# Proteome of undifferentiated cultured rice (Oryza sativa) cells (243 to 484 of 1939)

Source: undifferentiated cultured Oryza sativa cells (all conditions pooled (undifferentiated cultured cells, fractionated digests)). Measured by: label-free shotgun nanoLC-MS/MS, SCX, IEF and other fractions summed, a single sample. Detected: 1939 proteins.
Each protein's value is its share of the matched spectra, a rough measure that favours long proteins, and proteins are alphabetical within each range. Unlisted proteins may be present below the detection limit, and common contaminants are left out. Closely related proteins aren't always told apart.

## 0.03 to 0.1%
Gene	Accession	Name
A0A8J8XRV2	A0A8J8XRV2	Adenosine kinase
A0A8J8YAG9	A0A8J8YAG9	Prohibitin
A3ANK5	A3ANK5	40S ribosomal protein S18
A3CIY6	A3CIY6	adenine phosphoribosyltransferase
ACC1	Q8S6N5	Acetyl-CoA carboxylase 1
ADF4	Q84TB3	Actin-depolymerizing factor 4
ADK-A	Q08479	Adenylate kinase 3
AGO4A	Q9SDG8	Protein argonaute 4A
ARD1	A1L4T4	Acireductone dioxygenase 1
ARG1	Q7X7N2	Arginase 1, mitochondrial
B1130H05.5	A0A0P0W1Z0	Glycine-rich RNA-binding protein, putative
B1144D11.37-1	A0A8J8YJH4	Os01g0559000 protein
B9FEZ1	B9FEZ1	40S ribosomal protein S27
B9FTF7	B9FTF7	alpha-glucan, water dikinase
B9FXS4	B9FXS4	Prokaryotic-type class I peptide chain release factors domain-containing protein
B9G741	B9G741	Haloacid dehalogenase-like hydrolase domain-containing protein Sgpp
CAD2	Q6ZHS4	Cinnamyl alcohol dehydrogenase 2
CAM3	Q0JNL7	Calmodulin-3
CC-1	Q0DI31	Cytochrome c
CPX	Q7XPL2	Oxygen-dependent coproporphyrinogen-III oxidase, chloroplastic
DAO	Q7XKU5	2-oxoglutarate-dependent dioxygenase DAO
EFTS	Q6ZJS7	Elongation factor Ts, mitochondrial
FAH	Q6H7M1	Fumarylacetoacetase
G6PGH1	Q9LI00	6-phosphogluconate dehydrogenase, decarboxylating 1
G6PGH2	Q2R480	6-phosphogluconate dehydrogenase, decarboxylating 2, chloroplastic
GAPC1	Q0J8A4	Glyceraldehyde-3-phosphate dehydrogenase 1, cytosolic
GF14E	Q6EUP4	14-3-3-like protein GF14-E
GRC2	P48642	Glutathione reductase, cytosolic
GSTF2	O82451	Probable glutathione S-transferase GSTF2
H2B.3	Q94JJ7	Histone H2B.3
HSP26.2	Q67X83	26.2 kDa heat shock protein, mitochondrial
IPMDHSU	Q6URQ0	3-isopropylmalate dehydratase
LOC_Os03g10190	Q10QF5	serine--tRNA ligase
LOC_Os03g14450	Q10P35	phosphopyruvate hydratase
LOC_Os03g17310	Q10N59	P-type Ca(2+) transporter
LOC_Os03g26630	Q10KI0	Os03g0383800 protein
LOC_Os03g26960	Q10KF1	Expressed protein
LOC_Os03g38000	Q75G91	30S ribosomal protein S3, chloroplastic
LOC_Os03g38970	Q6F2V0	Expressed protein
LOC_Os03g53230	Q84MN8	sulfate adenylyltransferase
LOC_Os03g56800	Q9AY75	Inosine-5'-monophosphate dehydrogenase
LOC_Os03g61600	Q850Z8	phosphoribosylformylglycinamidine cyclo-ligase
LOC_Os10g08930	Q8LNL2	40S ribosomal protein S20, putative, expressed
LOC_Os10g31864	Q109L5	Midasin
LOC_Os11g04220	Q2RAU4	HEAT repeat family protein, expressed
LOC_Os12g13320	Q2QVC1	argininosuccinate synthase
LOC_Os12g31800	Q2QQ97	Os12g0502200 protein
LOC_Os12g32240	Q2QQ48	Eukaryotic translation initiation factor 5A
MCM2	Q2R482	DNA replication licensing factor MCM2
NAP1;1	Q5VND6	Nucleosome assembly protein 1;1
NMCP1A	Q0DY81	Nuclear matrix constituent protein 1a
NTRB	Q6ZFU6	Thioredoxin reductase NTRB
OAT	Q10G56	Ornithine aminotransferase, mitochondrial
OEP24	Q75IQ4	Outer envelope pore protein 24, chloroplastic
OJ1217_C01.10	Q5Z876	Proteasome activator subunit 4-like
OJ1339_F05.112	A3BMD3	SKP1-like protein
OJ1344_B01.27-1	A0A0P0XM96	aldehyde dehydrogenase (NAD(+))
OJ1457_D07.109-1	Q69VT5	Type 1 RNA helicase
OJ2056_H01.22-1	Q6ZGV5	60S ribosomal protein L31
Os01g0191500	A0A8J8Y727	Mitochondrial processing peptidase
Os01g0231700	B9EUI4	Acidic ribosomal protein P3a
Os01g0253300	Q71VM4	Importin subunit alpha-1a
Os01g0276700	A0A0N7KCR5	Pyruvate kinase
Os01g0528800	A2ZTY4	Cinnamyl alcohol dehydrogenase
Os01g0531500	A0A9K3Y7K8	Carboxymethylenebutenolidase-like protein
Os01g0550100	Q0JM15	Ubiquitin carboxyl-terminal hydrolase
Os01g0614500	A0A0P0V565	Os01g0614500 protein
Os01g0653800	Q5VPC8	Os01g0653800 protein
Os01g0736900	Q8S2K0	Reticulon-like protein
Os01g0813400	Q06396	ADP-ribosylation factor 1
Os01g0815800	B9ETV8	60S ribosomal protein L24
Os01g0841600	Q8LR75	Os01g0841600 protein
Os01g0847700	Q0JHR5	Os01g0847700 protein
Os01g0916600	A0A0P0VC83	Os01g0916600 protein
Os02g0100300	Q67IX4	Os02g0100300 protein
Os02g0122300	A3A2L0	Eukaryotic translation initiation factor 3 subunit J
Os02g0130100	A3A2S3	glutaminase
Os02g0135700	Q6Z0Z0	Os02g0135700 protein
Os02g0146700	A0A0P0VET4	26S proteasome non-ATPase regulatory subunit 2 homolog
Os02g0171100	A0A0P0VF84	Glyceraldehyde-3-phosphate dehydrogenase
Os02g0198600	Q6H734	Os02g0198600 protein
Os02g0203700	A3A4B0	Os02g0203700 protein
Os02g0209000	Q6H8D6	Putative coatomer subunit beta'-3
Os02g0220500	Q6YW46	Elongation factor 1-gamma 2
Os02g0284600	A3A5L7	60S ribosomal protein L27
Os02g0523500	Q6H547	Ribonuclease
Os02g0576700	Q69JW2	NAP1-related protein 2
Os02g0664000	Q6ESJ0	Glutathione peroxidase
Os02g0686400	Q0DYK4	aspartate--tRNA ligase
Os02g0722800	Q6Z5M6	Os02g0722800 protein
Os02g0767500	Q0DX92	Mitochondrial phosphate transporter
Os02g0797500	Q6KAJ2	Aspartate aminotransferase
Os02g0805200	P17070	Proliferating cell nuclear antigen
Os02g0814700	A0A0P0VRI0	Os02g0814700 protein
Os03g0143400	B9FB06	Os03g0143400 protein
Os03g0246800	Q0DTH9	Os03g0246800 protein
Os03g0282900	Q0DSX5	Os03g0282900 protein
Os03g0296400	A0A8J8YMS4	Os03g0296400 protein
Os03g0297400	Q0DSN7	Os03g0297400 protein
Os03g0322500	B9F873	Os03g0322500 protein
Os03g0332400	B9F8A3	hydroxyacylglutathione hydrolase
Os03g0336300	Q0DS34	Os03g0336300 protein
Os03g0617900	Q6AV34	Probable N-acetyl-gamma-glutamyl-phosphate reductase, chloroplastic
Os03g0668900	Q7Y180	Acidic leucine-rich nuclear phosphoprotein 32-related protein 2
Os03g0708100	Q10E49	Phytanoyl-CoA dioxygenase 1
Os03g0713400	A3AM18	Os03g0713400 protein
Os03g0760700	A0A0P0W3B7	aspartate-semialdehyde dehydrogenase
Os03g0776000	P42862	Glucose-6-phosphate isomerase, cytosolic A
Os03g0836200	A3APH2	Os03g0836200 protein
Os04g0394200	A3ATC6	dihydrolipoyllysine-residue succinyltransferase
Os04g0473400	A0A5S6RB87	60S ribosomal protein L6
Os04g0499300	Q84PB3	Eukaryotic translation initiation factor isoform 4G-1
Os04g0504800	Q7F8Y1	Polyadenylate-binding protein
Os04g0551800	Q7FAT6	T-complex protein 1 subunit alpha
Os04g0574200	Q7XTY1	Os04g0574200 protein
Os04g0670200	P25777	Oryzain beta chain
Os05g0104650	B9FM04	phosphoribosylformylglycinamidine synthase
Os05g0104800	A0A0P0WH82	Eukaryotic translation initiation factor 3 subunit F
Os05g0147400	B9FMF5	Chaperonin
Os05g0157200	Q0DKK5	Os05g0157200 protein
Os05g0208000	Q60EY9	Os05g0208000 protein
Os05g0230600	Q6ASZ2	ER membrane protein complex subunit 1
Os05g0302700	A0A8J8XVC4	ADP/ATP translocase
Os05g0349500	B9FH06	Os05g0349500 protein
Os05g0353400	B9FH83	Importin beta 1
Os05g0373700	Q6I5P5	Nascent polypeptide associated complex alpha chain
Os05g0410200	Q6AU98	Os05g0410200 protein
Os05g0461300	A0A0P0WN94	GTP-binding protein
Os05g0543200	Q0DGA7	Os05g0543200 protein
Os05g0548100	A0A0P0WQH2	Os05g0548100 protein
Os05g0566900	B9FLN2	Os05g0566900 protein
Os05g0574400	Q65XJ3	Malate dehydrogenase
Os06g0153800	Q0DEG7	Proteasome subunit beta
Os06g0167600	Q5VRG3	Proteasome subunit alpha type-4-2
Os06g0196600	A0A0P0WU44	3-oxoacyl-[acyl-carrier-protein] synthase
Os06g0196900	Q69Y99	20 kDa chaperonin, chloroplastic
Os06g0231300	Q67X37	Os06g0231300 protein
Os06g0270900	A3BAJ7	Aldehyde dehydrogenase ALDH2b
Os06g0286351	C7J3W0	Os06g0286351 protein
Os06g0305200	Q5Z4E0	Os06g0305200 protein
Os06g0646500	Q0DAL0	Os06g0646500 protein
Os07g0538000	Q6YVW0	Os07g0538000 protein
Os07g0609000	Q0D4R2	Os07g0609000 protein
Os07g0671800	A0A0P0XAA0	Os07g0671800 protein
Os08g0109200	A0A0P0XBM6	Os08g0109200 protein
Os08g0116500	Q69UI8	Os08g0116500 protein
Os08g0117300	Q69UI1	Small ribosomal subunit protein uS15y
Os08g0136300	A0A0P0XBH0	33-kDa secretory protein
Os08g0191100	Q6YZX6	Putative aconitate hydratase, cytoplasmic
Os08g0192900	Q6Z1C0	Nucleolin 1
Os08g0273300	A3BRE9	Os08g0273300 protein
Os08g0282400	A3BRI5	Alpha-soluble NSF attachment protein
Os08g0339200	Q6Z0F0	Os08g0339200 protein
Os08g0359500	Q6YYB0	Uncharacterized protein Os08g0359500
Os09g0284400	Q6EPR4	GrpE protein homolog
Os09g0438700	Q0J1I1	20 kDa chaperonin, chloroplastic
Os09g0484200	A0A0P0XNQ0	Os09g0484200 protein
Os09g0513000	Q0J0F4	Os09g0513000 protein
Os09g0571400	A3C1Q8	Peptidyl-prolyl cis-trans isomerase
Os10g0411800	Q0IXR6	Os10g0411800 protein
Os10g0457600	A3C5F4	acetyl-CoA C-acyltransferase
Os10g0528300	Q7G7F5	glutathione transferase
Os10g0571200	Q0IVH4	Pyruvate kinase
Os12g0564600	Q0IMK4	Os12g0564600 protein
Os12g0569300	Q0IMH3	Os12g0569300 protein
Os12g0632700	Q42972	Malate dehydrogenase, glyoxysomal
OSJNBa0058K23.17	Q7XTT6	ABC-type xenobiotic transporter
OSJNBa0075A22.29	Q10FT9	3-isopropylmalate dehydrogenase
OSJNBb0006N15.11	Q7XMI8	3-oxoacyl-[acyl-carrier-protein] reductase
OSJNBb0036F07.11	Q84MQ0	DUF3700 domain-containing protein
OSJNBb0079B02.6	Q7XTQ7	DNA-directed RNA polymerase subunit beta
OsJ_00159	B9EZ83	Fructose-bisphosphate aldolase
OsJ_00331	A2ZP51	Uncharacterized protein
OsJ_01220	A2ZRK6	Peroxiredoxin-2F, mitochondrial
OsJ_01438	A2ZS73	Carbohydrate-binding-like fold
OsJ_02845	A2ZW27	Ketol-acid reductoisomerase
OsJ_03184	B9EZ22	DEK-C domain-containing protein
OsJ_03210	B9EZ35	Histone-binding protein RBBP4-like N-terminal domain-containing protein
OsJ_03983	A2ZZB2	40S ribosomal protein S23
OsJ_05162	A3A2J6	Uncharacterized protein
OsJ_05410	B9F2S6	DNA-directed RNA polymerase subunit
OsJ_05928	B9F4C0	RRM domain-containing protein
OsJ_07839	B9F1I5	UDP-glucose:glycoprotein glucosyltransferase
OsJ_08078	A0A8J8XQK2	ornithine carbamoyltransferase
OsJ_08514	B9F3F2	YbaK/aminoacyl-tRNA synthetase-associated domain-containing protein
OsJ_08695	B9F3Z5	Cytochrome b5 heme-binding domain-containing protein
OsJ_10345	A0A8J8Y671	RRM domain-containing protein
OsJ_14077	B9FE55	Tr-type G domain-containing protein
OsJ_14740	B9FF36	30S ribosomal protein S11, chloroplastic
OsJ_15090	Q7XMZ4	OSJNBa0060P14.10 protein
OsJ_15679	B9FGF9	BP28 C-terminal domain-containing protein
OsJ_16025	B9FCA3	UvrD-like helicase ATP-binding domain-containing protein
OsJ_16095	A3AX85	26S proteasome non-ATPase regulatory subunit 1 homolog
OsJ_16640	A0A8J8YMQ7	DUF3700 domain-containing protein
OsJ_17149	B9FHE3	AIG1-type G domain-containing protein
OsJ_18721	B9FPV2	Uncharacterized protein
OsJ_19323	B9FLA5	Hyaluronan/mRNA-binding protein domain-containing protein
OsJ_19499	B9FLJ6	T-complex protein 1 subunit beta
OsJ_19692	B9FLT3	BED-type domain-containing protein
OsJ_21589	B9FTM3	T-complex protein 1 subunit gamma
OsJ_21705	A3BCS7	T-complex protein 1 subunit epsilon
OsJ_21706	B9FTS9	EF-hand domain-containing protein
OsJ_22671	A3BFF4	Endoplasmin homolog
OsJ_23335	A3BH76	Uncharacterized protein
OsJ_24592	B9FXP9	X8 domain-containing protein
OsJ_26081	B9FZ51	DNA-directed RNA polymerase subunit
OsJ_26511	A3BQX7	Uncharacterized protein
OsJ_28274	B9FYJ7	60S ribosomal export protein NMD3
OsJ_29312	B9G3I1	Uncharacterized protein
OsJ_30005	B9G4J9	Proteasome subunit beta
OsJ_30371	B9G551	Nuclear pore complex protein GP210
OsJ_31927	B9G6B3	Nascent polypeptide-associated complex subunit beta
OsJ_35408	B9GC51	protein-synthesizing GTPase
OsJ_36817	A3CJA6	Sulfurtransferase
OsJ_37035	B9GEI0	Structural maintenance of chromosomes protein
OsPBB1	Q9LST8	Proteasome subunit beta
OVP3	Q75U53	H(+)-exporting diphosphatase
P0046D03.138	B9FWI0	Prohibitin
P0524G08.116	A3BMP5	Protein groES
P0642B07.48-1	Q69X61	Serine-threonine kinase receptor-associated protein
P0655A07.5-2	A0A0P0X163	Peptidyl-prolyl cis-trans isomerase
P5CS1	O04226	Delta-1-pyrroline-5-carboxylate synthase 1
PAG1	Q9LSU0	Proteasome subunit alpha type-3
PBD1	Q9LST6	Proteasome subunit beta type-2
PLD1	Q43007	Phospholipase D alpha 1
PYL10	Q7XBY6	Abscisic acid receptor PYL10
Q0JB49	Q0JB49	Glutathione peroxidase
Q84P69	Q84P69	Fructose-6-phosphate 1-phosphotransferase
RACK1B	Q6L4F8	Small ribosomal subunit protein RACK1y
RCS3	Q9XEA8	Cysteine synthase
RPS10-1	P0DKK8	Small ribosomal subunit protein eS10z
RPS15	P31674	Small ribosomal subunit protein uS19
RPS16A	Q0IQF7	Small ribosomal subunit protein uS9
RPS7	Q8LJU5	Small ribosomal subunit protein eS7
RPT1A	P0DKJ9	26S proteasome regulatory subunit 7A
RSZP21	Q6K4N0	Serine/arginine-rich splicing factor RSZ21
SAM2	P93438	S-adenosylmethionine synthase 2
SPT16	Q7X923	FACT complex subunit SPT16
SUMO1	P55857	Small ubiquitin-related modifier 1
TPR3	Q10NY2	Protein TPR3
TRXH	Q0D840	Thioredoxin H1
TUBB2	Q8H7U1	Tubulin beta-2 chain